# Large ribosomal subunit protein uL29 (rpmC), Francisella tularensis

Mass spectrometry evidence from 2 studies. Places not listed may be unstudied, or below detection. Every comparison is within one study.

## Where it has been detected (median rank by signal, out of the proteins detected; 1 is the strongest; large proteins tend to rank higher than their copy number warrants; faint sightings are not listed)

cultured cells; no. 530 of 1300 (1 study)

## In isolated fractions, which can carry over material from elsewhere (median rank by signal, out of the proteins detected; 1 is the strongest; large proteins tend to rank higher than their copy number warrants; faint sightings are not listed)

cultured cells, membranes; no. 280 of 1100 (1 study)

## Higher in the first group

lpxL null mutant vs wild type, both at 21 °C, in membrane-enriched fraction of Francisella tularensis subsp. novicida U112 cultures: 3.6× (n=3)